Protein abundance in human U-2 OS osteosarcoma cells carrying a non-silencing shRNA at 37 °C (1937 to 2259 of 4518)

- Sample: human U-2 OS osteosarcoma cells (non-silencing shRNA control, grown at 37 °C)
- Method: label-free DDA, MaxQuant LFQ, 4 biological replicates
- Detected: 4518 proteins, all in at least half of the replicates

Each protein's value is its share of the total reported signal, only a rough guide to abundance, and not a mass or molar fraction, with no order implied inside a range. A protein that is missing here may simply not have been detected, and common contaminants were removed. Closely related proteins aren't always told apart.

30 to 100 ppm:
- AAAS (Aladin) [Q9NRG9]
- AAK1 (AP2-associated protein kinase 1) [Q2M2I8]
- AAMDC (Mth938 domain-containing protein) [Q9H7C9]
- AARSD1 (Alanyl-tRNA editing protein Aarsd1) [Q9BTE6]
- ABAT (4-aminobutyrate aminotransferase, mitochondrial) [P80404]
- ABCB7 (Iron-sulfur clusters transporter ABCB7, mitochondrial) [O75027]
- ABCF3 (ATP-binding cassette sub-family F member 3) [Q9NUQ8]
- ABHD12 (Lysophosphatidylserine lipase ABHD12) [Q8N2K0]
- ABRACL (Costars family protein ABRACL) [Q9P1F3]
- ACADSB (Short/branched chain specific acyl-CoA dehydrogenase, mitochondrial) [P45954]
- ACTR10 (Actin-related protein 10) [Q9NZ32]
- ADRM1 (Proteasomal ubiquitin receptor ADRM1) [Q16186]
- AGO2 (Protein argonaute-2) [Q9UKV8]
- AHNAK2 (Protein AHNAK2) [Q8IVF2]
- AIP (AH receptor-interacting protein) [O00170]
- AK3 (GTP:AMP phosphotransferase AK3, mitochondrial) [Q9UIJ7]
- AKR7A2 (Aflatoxin B1 aldehyde reductase member 2) [O43488]
- ALDH3A2 (Aldehyde dehydrogenase family 3 member A2) [P51648]
- ANLN (Anillin) [Q9NQW6]
- APP (Amyloid-beta precursor protein) [P05067]
- APPL1 (DCC-interacting protein 13-alpha) [Q9UKG1]
- ARFGAP3 (ADP-ribosylation factor GTPase-activating protein 3) [Q9NP61]
- ARFGEF2 (Brefeldin A-inhibited guanine nucleotide-exchange protein 2) [Q9Y6D5]
- ARHGEF2 (Rho guanine nucleotide exchange factor 2) [Q92974]
- ARPC5L (Actin-related protein 2/3 complex subunit 5-like protein) [Q9BPX5]
- ARSA (Arylsulfatase A) [P15289]
- ATAD1 (Outer mitochondrial transmembrane helix translocase) [Q8NBU5]
- ATG7 (Ubiquitin-like modifier-activating enzyme ATG7) [O95352]
- ATP1B1 (Sodium/potassium-transporting ATPase subunit beta-1) [P05026]
- ATP6AP2 (Renin receptor) [O75787]
- ATXN2 (Ataxin-2) [Q99700]
- BAIAP2L1 (BAR/IMD domain-containing adapter protein 2-like 1) [Q9UHR4]
- BPNT2 (Golgi-resident adenosine 3',5'-bisphosphate 3'-phosphatase) [Q9NX62]
- CA2 (Carbonic anhydrase 2) [P00918]
- CAVIN2 (Caveolae-associated protein 2) [O95810]
- CBS (Cystathionine beta-synthase) [P35520]
- CBX1 (Chromobox protein homolog 1) [P83916]
- CCDC134 (Coiled-coil domain-containing protein 134) [Q9H6E4]
- CD109 (CD109 antigen) [Q6YHK3]
- CDC42BPA (Serine/threonine-protein kinase MRCK alpha) [Q5VT25]
- CDH2 (Cadherin-2) [P19022]
- CDK6 (Cyclin-dependent kinase 6) [Q00534]
- CELF1 (CUGBP Elav-like family member 1) [Q92879]
- CHAMP1 (Chromosome alignment-maintaining phosphoprotein 1) [Q96JM3]
- CHMP2B (Charged multivesicular body protein 2b) [Q9UQN3]
- CLNS1A (Methylosome subunit pICln) [P54105]
- CLPB (Mitochondrial disaggregase) [Q9H078]
- CMSS1 (Protein CMSS1) [Q9BQ75]
- COL12A1 (Collagen alpha-1(XII) chain) [Q99715]
- COL6A1 (Collagen alpha-1(VI) chain) [P12109]
- COMMD1 (COMM domain-containing protein 1) [Q8N668]
- COMMD2 (COMM domain-containing protein 2) [Q86X83]
- COMMD3-BMI1 (Polycomb complex protein BMI-1) [R4GMX3]
- COPS8 (COP9 signalosome complex subunit 8) [Q99627]
- COX6B1 (Cytochrome c oxidase subunit 6B1) [P14854]
- CPD (Carboxypeptidase D) [O75976]
- CPPED1 (Serine/threonine-protein phosphatase CPPED1) [Q9BRF8]
- CPSF2 (Cleavage and polyadenylation specificity factor subunit 2) [Q9P2I0]
- CPT2 (Carnitine O-palmitoyltransferase 2, mitochondrial) [P23786]
- CRABP2 (Cellular retinoic acid-binding protein 2) [P29373]
- CRIP2 (Cysteine-rich protein 2) [P52943]
- CSNK2B (Casein kinase II subunit beta) [P67870]
- CTBP2 (C-terminal-binding protein 2) [P56545]
- CUL7 (Cullin-7) [Q14999]
- CWF19L1 (CWF19-like protein 1) [Q69YN2]
- CYB5R1 (NADH-cytochrome b5 reductase 1) [Q9UHQ9]
- DAD1 (Dolichyl-diphosphooligosaccharide--protein glycosyltransferase subunit DAD1) [P61803]
- DARS2 (Aspartate--tRNA ligase, mitochondrial) [Q6PI48]
- DCAF1 (DDB1- and CUL4-associated factor 1) [Q9Y4B6]
- DCAF13 (DDB1- and CUL4-associated factor 13) [Q9NV06]
- DCUN1D1 (DCN1-like protein 1) [Q96GG9]
- DDAH1 (N(G),N(G)-dimethylarginine dimethylaminohydrolase 1) [O94760]
- DDB2 (DNA damage-binding protein 2) [Q92466]
- DDX10 (Probable ATP-dependent RNA helicase DDX10) [Q13206]
- DDX39A (ATP-dependent RNA helicase DDX39A) [O00148]
- DFFA (DNA fragmentation factor subunit alpha) [O00273]
- DHCR7 (7-dehydrocholesterol reductase) [Q9UBM7]
- DHFR (Dihydrofolate reductase) [P00374]
- DHRS7 (Dehydrogenase/reductase SDR family member 7) [Q9Y394]
- DHX29 (ATP-dependent RNA helicase DHX29) [Q7Z478]
- DNAAF5 (Dynein axonemal assembly factor 5) [Q86Y56]
- DNAJA3 (DnaJ homolog subfamily A member 3, mitochondrial) [Q96EY1]
- DNAJB4 (DnaJ homolog subfamily B member 4) [Q9UDY4]
- DNAJC11 (DnaJ homolog subfamily C member 11) [Q9NVH1]
- DNAJC3 (DnaJ homolog subfamily C member 3) [Q13217]
- DNTTIP2 (Deoxynucleotidyltransferase terminal-interacting protein 2) [Q5QJE6]
- DPH5 (Diphthine methyl ester synthase) [Q9H2P9]
- ELP3 (Elongator complex protein 3) [Q9H9T3]
- EMC7 (Endoplasmic reticulum membrane protein complex subunit 7) [Q9NPA0]
- EPB41L3 (Band 4.1-like protein 3) [Q9Y2J2]
- ERLIN1 (Erlin-1) [O75477]
- ETHE1 (Persulfide dioxygenase ETHE1, mitochondrial) [O95571]
- EXOSC4 (Exosome complex component RRP41) [Q9NPD3]
- EZHIP (EZH inhibitory protein) [Q86X51]
- FADS2 (Acyl-CoA 6-desaturase) [O95864]
- FAM136A (Protein FAM136A) [Q96C01]
- FAM162A (Protein FAM162A) [Q96A26]
- FAM3C (Protein FAM3C) [Q92520]
- FAM91A1 (Protein FAM91A1) [Q658Y4]
- FANCI (Fanconi anemia group I protein) [Q9NVI1]
- FBXL18 (F-box/LRR-repeat protein 18) [Q96ME1]
- FIP1L1 (Pre-mRNA 3'-end-processing factor FIP1) [Q6UN15]
- GAPVD1 (GTPase-activating protein and VPS9 domain-containing protein 1) [Q14C86]
- GAR1 (H/ACA ribonucleoprotein complex subunit 1) [Q9NY12]
- GBP2 (Guanylate-binding protein 2) [P32456]
- GGCT (Gamma-glutamylcyclotransferase) [O75223]
- GGCX (Vitamin K-dependent gamma-carboxylase) [P38435]
- GIPC1 (PDZ domain-containing protein GIPC1) [O14908]
- GMPPA (Mannose-1-phosphate guanylyltransferase regulatory subunit alpha) [Q96IJ6]
- GMPPB (Mannose-1-phosphate guanylyltransferase catalytic subunit beta) [Q9Y5P6]
- GNA11 (Guanine nucleotide-binding protein subunit alpha-11) [P29992]
- GNL3 (Guanine nucleotide-binding protein-like 3) [Q9BVP2]
- GOLGA3 (Golgin subfamily A member 3) [Q08378]
- GOLGA4 (Golgin subfamily A member 4) [Q13439]
- GOLIM4 (Golgi integral membrane protein 4) [O00461]
- GORASP2 (Golgi reassembly-stacking protein 2) [Q9H8Y8]
- GPC6 (Glypican-6) [Q9Y625]
- GPRC5A (Retinoic acid-induced protein 3) [Q8NFJ5]
- GTF2F2 (General transcription factor IIF subunit 2) [P13984]
- HDAC1 (Histone deacetylase 1) [Q13547]
- HSDL1 (Inactive hydroxysteroid dehydrogenase-like protein 1) [Q3SXM5]
- HSPA13 (Heat shock 70 kDa protein 13) [P48723]
- HSPA14 (Heat shock 70 kDa protein 14) [Q0VDF9]
- HTATSF1 (17S U2 SnRNP complex component HTATSF1) [O43719]
- IFT27 (Intraflagellar transport protein 27 homolog) [Q9BW83]
- IK (Protein Red) [Q13123]
- IPO11 (Importin-11) [Q9UI26]
- ITGA5 (Integrin alpha-5) [P08648]
- ITGA6 (Integrin alpha-6) [P23229]
- KDELR2 (ER lumen protein-retaining receptor 2) [P33947]
- KIAA1217 (Sickle tail protein homolog) [Q5T5P2]
- KIFBP (KIF-binding protein) [Q96EK5]
- KLC2 (Kinesin light chain 2) [Q9H0B6]
- KLC4 (Kinesin light chain 4) [Q9NSK0]
- KRR1 (KRR1 small subunit processome component homolog) [Q13601]
- L2HGDH (L-2-hydroxyglutarate dehydrogenase, mitochondrial) [Q9H9P8]
- LAMTOR5 (Ragulator complex protein LAMTOR5) [O43504]
- LANCL2 (LanC-like protein 2) [Q9NS86]
- LGALS3 (Galectin-3) [P17931]
- LIG3 (DNA ligase 3) [P49916]
- LMF2 (Lipase maturation factor 2) [Q9BU23]
- LPCAT3 (Lysophospholipid acyltransferase 5) [Q6P1A2]
- LSG1 (Large subunit GTPase 1 homolog) [Q9H089]
- LSM3 (U6 snRNA-associated Sm-like protein LSm3) [P62310]
- LSM4 (U6 snRNA-associated Sm-like protein LSm4) [Q9Y4Z0]
- LSM6 (U6 snRNA-associated Sm-like protein LSm6) [P62312]
- LSS (Lanosterol synthase) [P48449]
- MAD2L1 (Mitotic spindle assembly checkpoint protein MAD2A) [Q13257]
- MAP2K2 (Dual specificity mitogen-activated protein kinase kinase 2) [P36507]
- MAP7D1 (MAP7 domain-containing protein 1) [Q3KQU3]
- MBNL1 (Muscleblind-like protein 1) [Q9NR56]
- MCAM (Cell surface glycoprotein MUC18) [P43121]
- MCRIP1 (Mapk-regulated corepressor-interacting protein 1) [C9JLW8]
- MEAK7 (MTOR-associated protein MEAK7) [Q6P9B6]
- MIA3 (Transport and Golgi organization protein 1 homolog) [Q5JRA6]
- MLH1 (DNA mismatch repair protein Mlh1) [P40692]
- MORF4L1 (Mortality factor 4-like protein 1) [Q9UBU8]
- MRPL1 (Large ribosomal subunit protein uL1m) [Q9BYD6]
- MRPL11 (Large ribosomal subunit protein uL11m) [Q9Y3B7]
- MRPL3 (Large ribosomal subunit protein uL3m) [P09001]
- MRPL49 (Large ribosomal subunit protein mL49) [Q13405]
- MRPS2 (Small ribosomal subunit protein uS2m) [Q9Y399]
- MRPS34 (Small ribosomal subunit protein mS34) [P82930]
- MRPS35 (Small ribosomal subunit protein mS35) [P82673]
- MRPS7 (Small ribosomal subunit protein uS7m) [Q9Y2R9]
- MVD (Diphosphomevalonate decarboxylase) [P53602]
- MYO1D (Unconventional myosin-Id) [O94832]
- MYO9B (Unconventional myosin-IXb) [Q13459]
- NADK2 (NAD kinase 2, mitochondrial) [Q4G0N4]
- NCOR2 (Nuclear receptor corepressor 2) [Q9Y618]
- NDUFAB1 (Acyl carrier protein, mitochondrial) [O14561]
- NDUFS4 (NADH dehydrogenase [ubiquinone] iron-sulfur protein 4, mitochondrial) [O43181]
- NDUFS8 (NADH dehydrogenase [ubiquinone] iron-sulfur protein 8, mitochondrial) [O00217]
- NDUFV2 (NADH dehydrogenase [ubiquinone] flavoprotein 2, mitochondrial) [P19404]
- NDUFV3 (NADH dehydrogenase [ubiquinone] flavoprotein 3, mitochondrial) [P56181]
- NENF (Neudesin) [Q9UMX5]
- NHP2 (H/ACA ribonucleoprotein complex subunit 2) [Q9NX24]
- NIPSNAP2 (Protein NipSnap homolog 2) [O75323]
- NOL10 (Nucleolar protein 10) [Q9BSC4]
- NOP10 (H/ACA ribonucleoprotein complex subunit 3) [Q9NPE3]
- NOSIP (Nitric oxide synthase-interacting protein) [Q9Y314]
- NSUN5 (28S rRNA (cytosine-C(5))-methyltransferase) [Q96P11]
- NT5C2 (Cytosolic purine 5'-nucleotidase) [P49902]
- NUBP2 (Cytosolic Fe-S cluster assembly factor NUBP2) [Q9Y5Y2]
- NXF1 (Nuclear RNA export factor 1) [Q9UBU9]
- OARD1 (ADP-ribose glycohydrolase OARD1) [Q9Y530]
- OPTN (Optineurin) [Q96CV9]
- OSBPL3 (Oxysterol-binding protein-related protein 3) [Q9H4L5]
- OSGEP (tRNA N6-adenosine threonylcarbamoyltransferase) [Q9NPF4]
- P3H3 (Prolyl 3-hydroxylase 3) [Q8IVL6]
- PARN (Poly(A)-specific ribonuclease PARN) [O95453]
- PARP14 (Protein mono-ADP-ribosyltransferase PARP14) [Q460N5]
- PARP4 (Protein mono-ADP-ribosyltransferase PARP4) [Q9UKK3]
- PARP9 (Protein mono-ADP-ribosyltransferase PARP9) [Q8IXQ6]
- PBRM1 (Protein polybromo-1) [Q86U86]
- PC (Pyruvate carboxylase, mitochondrial) [P11498]
- PDCD4 (Programmed cell death protein 4) [Q53EL6]
- PDCD6 (Programmed cell death protein 6) [O75340]
- PDXDC1 (Pyridoxal-dependent decarboxylase domain-containing protein 1) [Q6P996]
- PFDN4 (Prefoldin subunit 4) [Q9NQP4]
- PGLS (6-phosphogluconolactonase) [O95336]
- PGP (Glycerol-3-phosphate phosphatase) [A6NDG6]
- PIGK (GPI-anchor transamidase) [Q92643]
- PIGU (GPI-anchor transamidase component PIGU) [Q9H490]
- PIN1 (Peptidyl-prolyl cis-trans isomerase NIMA-interacting 1) [Q13526]
- PKN2 (Serine/threonine-protein kinase N2) [Q16513]
- PMM2 (Phosphomannomutase 2) [O15305]
- POGZ (Pogo transposable element with ZNF domain) [Q7Z3K3]
- PPAN (Suppressor of SWI4 1 homolog) [Q9NQ55]
- PPIC (Peptidyl-prolyl cis-trans isomerase C) [P45877]
- PPIE (Peptidyl-prolyl cis-trans isomerase E) [Q9UNP9]
- PPP1R13L (RelA-associated inhibitor) [Q8WUF5]
- PPP1R18 (Phostensin) [Q6NYC8]
- PPP1R2/PPP1R2B (Protein phosphatase inhibitor 2) [P41236]
- PPP1R8 (Nuclear inhibitor of protein phosphatase 1) [Q12972]
- PPP1R9B (Neurabin-2) [Q96SB3]
- PPP3R1 (Calcineurin subunit B type 1) [P63098]
- PPP4R1 (Serine/threonine-protein phosphatase 4 regulatory subunit 1) [Q8TF05]
- PPP4R3B (Serine/threonine-protein phosphatase 4 regulatory subunit 3B) [Q5MIZ7]
- PREB (Guanine nucleotide-exchange factor SEC12) [Q9HCU5]
- PRIM2 (DNA primase large subunit) [P49643]
- PRKAA1 (5'-AMP-activated protein kinase catalytic subunit alpha-1) [Q13131]
- PRKRA (Interferon-inducible double-stranded RNA-dependent protein kinase activator A) [O75569]
- PRPS1/PRPS1L1 (Ribose-phosphate pyrophosphokinase 1) [P60891]
- PRPSAP1 (Phosphoribosyl pyrophosphate synthase-associated protein 1) [Q14558]
- PRPSAP2 (Phosphoribosyl pyrophosphate synthase-associated protein 2) [O60256]
- PSMB10 (Proteasome subunit beta type-10) [P40306]
- PSMD9 (26S proteasome non-ATPase regulatory subunit 9) [O00233]
- PSME3IP1 (PSME3-interacting protein) [Q9GZU8]
- PSPH (Phosphoserine phosphatase) [P78330]
- PTGR1 (Prostaglandin reductase 1) [Q14914]
- PTPA (Serine/threonine-protein phosphatase 2A activator) [Q15257]
- PTPN2 (Tyrosine-protein phosphatase non-receptor type 2) [P17706]
- PTPRF (Receptor-type tyrosine-protein phosphatase F) [P10586]
- PXN (Paxillin) [P49023]
- PYCR2 (Pyrroline-5-carboxylate reductase 2) [Q96C36]
- QKI (KH domain-containing RNA-binding protein QKI) [Q96PU8]
- QRICH1 (Transcriptional regulator QRICH1) [Q2TAL8]
- RAB3GAP1 (Rab3 GTPase-activating protein catalytic subunit) [Q15042]
- RAB3GAP2 (Rab3 GTPase-activating protein non-catalytic subunit) [Q9H2M9]
- RAD21 (Double-strand-break repair protein rad21 homolog) [O60216]
- RAE1 (mRNA export factor RAE1) [P78406]
- RANBP3 (Ran-binding protein 3) [Q9H6Z4]
- RBM17 (Splicing factor 45) [Q96I25]
- RBM19 (Probable RNA-binding protein 19) [Q9Y4C8]
- RBM26 (RNA-binding protein 26) [Q5T8P6]
- RDH11 (Retinol dehydrogenase 11) [Q8TC12]
- RER1 (Protein RER1) [O15258]
- RHOT2 (Mitochondrial Rho GTPase 2) [Q8IXI1]
- RING1 (E3 ubiquitin-protein ligase RING1) [Q06587]
- RNF20 (E3 ubiquitin-protein ligase BRE1A) [Q5VTR2]
- RPAP3 (RNA polymerase II-associated protein 3) [Q9H6T3]
- RPE (Ribulose-phosphate 3-epimerase) [Q96AT9]
- RRAGA/RRAGB (Ras-related GTP-binding protein A) [Q7L523]
- RRP1B (Ribosomal RNA processing protein 1 homolog B) [Q14684]
- RSF1 (Remodeling and spacing factor 1) [Q96T23]
- SACM1L (Phosphatidylinositol-3-phosphatase SAC1) [Q9NTJ5]
- SCRN2 (Secernin-2) [Q96FV2]
- SDF2 (Stromal cell-derived factor 2) [Q99470]
- SEH1L (Nucleoporin SEH1) [Q96EE3]
- SF3B6 (Splicing factor 3B subunit 6) [Q9Y3B4]
- SMAP1 (Stromal membrane-associated protein 1) [Q8IYB5]
- SMARCC2 (SWI/SNF complex subunit SMARCC2) [Q8TAQ2]
- SMARCD2 (SWI/SNF-related matrix-associated actin-dependent regulator of chromatin subfamily D member 2) [Q92925]
- SNAP29 (Synaptosomal-associated protein 29) [O95721]
- SORD (Sorbitol dehydrogenase) [Q00796]
- SPCS1 (Signal peptidase complex subunit 1) [Q9Y6A9]
- SPECC1L (Cytospin-A) [Q69YQ0]
- SPTLC1 (Serine palmitoyltransferase 1) [O15269]
- SREK1 (Splicing regulatory glutamine/lysine-rich protein 1) [Q8WXA9]
- SRM (Spermidine synthase) [P19623]
- STAM (Signal transducing adapter molecule 1) [Q92783]
- STAU2 (Double-stranded RNA-binding protein Staufen homolog 2) [Q9NUL3]
- STK38 (Serine/threonine-protein kinase 38) [Q15208]
- STK4 (Serine/threonine-protein kinase 4) [Q13043]
- STX7 (Syntaxin-7) [O15400]
- SUN1 (SUN domain-containing protein 1) [O94901]
- SUPV3L1 (ATP-dependent RNA helicase SUPV3L1, mitochondrial) [Q8IYB8]
- SWAP70 (Switch-associated protein 70) [Q9UH65]
- SYNE2 (Nesprin-2) [Q8WXH0]
- TACO1 (Translational activator of cytochrome c oxidase 1) [Q9BSH4]
- TAP2 (Antigen peptide transporter 2) [Q03519]
- TATDN1 (Deoxyribonuclease TATDN1) [Q6P1N9]
- TBCC (Tubulin-specific chaperone C) [Q15814]
- TENM3 (Teneurin-3) [Q9P273]
- THOP1 (Thimet oligopeptidase) [P52888]
- THYN1 (Thymocyte nuclear protein 1) [Q9P016]
- TKFC (Triokinase/FMN cyclase) [Q3LXA3]
- TM9SF4 (Transmembrane 9 superfamily member 4) [Q92544]
- TNPO3 (Transportin-3) [Q9Y5L0]
- TRA2A (Transformer-2 protein homolog alpha) [Q13595]
- TRIP12 (E3 ubiquitin-protein ligase TRIP12) [Q14669]
- TRNT1 (CCA tRNA nucleotidyltransferase 1, mitochondrial) [Q96Q11]
- TSFM (Elongation factor Ts, mitochondrial) [P43897]
- TSR1 (Pre-rRNA-processing protein TSR1 homolog) [Q2NL82]
- TTC4 (Tetratricopeptide repeat protein 4) [O95801]
- TUBGCP2 (Gamma-tubulin complex component 2) [Q9BSJ2]
- TUBGCP3 (Gamma-tubulin complex component 3) [Q96CW5]
- TXNDC9 (Thioredoxin domain-containing protein 9) [O14530]
- UBE2D3/UBE2D2 (Ubiquitin-conjugating enzyme E2 D3) [P61077]
- UBE2Z (Ubiquitin-conjugating enzyme E2 Z) [Q9H832]
- UBE3A (Ubiquitin-protein ligase E3A) [Q05086]
- UNC45A (Protein unc-45 homolog A) [Q9H3U1]
- USP15 (Ubiquitin carboxyl-terminal hydrolase 15) [Q9Y4E8]
- USP24 (Ubiquitin carboxyl-terminal hydrolase 24) [Q9UPU5]
- USP32 (Ubiquitin carboxyl-terminal hydrolase 32) [Q8NFA0]
- UTP18 (U3 small nucleolar RNA-associated protein 18 homolog) [Q9Y5J1]
- UTP3 (Something about silencing protein 10) [Q9NQZ2]
- UTP4 (U3 small nucleolar RNA-associated protein 4 homolog) [Q969X6]
- VIRMA (Protein virilizer homolog) [Q69YN4]
- VPS28 (Vacuolar protein sorting-associated protein 28 homolog) [Q9UK41]
- VPS45 (Vacuolar protein sorting-associated protein 45) [Q9NRW7]
- WASF2 (Actin-binding protein WASF2) [Q9Y6W5]
- WDR18 (WD repeat-containing protein 18) [Q9BV38]
- WDR75 (WD repeat-containing protein 75) [Q8IWA0]
- WDR82 (WD repeat-containing protein 82) [Q6UXN9]
- XAB2 (Pre-mRNA-splicing factor SYF1) [Q9HCS7]
- XPOT (Exportin-T) [O43592]
- YIPF5 (Protein YIPF5) [Q969M3]
- YLPM1 (YLP motif-containing protein 1) [P49750]
- ZC3H15 (Zinc finger CCCH domain-containing protein 15) [Q8WU90]
- ZNF622 (Cytoplasmic 60S subunit biogenesis factor ZNF622) [Q969S3]
- ZRANB2 (Zinc finger Ran-binding domain-containing protein 2) [O95218]